## SEC13, Uncharacterized protein in Oryctolagus cuniculus

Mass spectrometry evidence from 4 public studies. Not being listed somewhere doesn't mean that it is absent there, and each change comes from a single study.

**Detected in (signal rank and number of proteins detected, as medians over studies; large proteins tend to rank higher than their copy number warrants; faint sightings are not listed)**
- liver — #530 of 800 (2 studies, 510 to 540)
- heart left ventricle — #1300 of 4300 (1 study)

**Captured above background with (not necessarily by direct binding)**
- Su9 presequence-DHFR pull-down vs DHFR alone — anti-DHFR immunoprecipitates from rabbit reticulocyte lysate containing in vitro synthesized DHFR — quantified only in Su9-DHFR (n=3)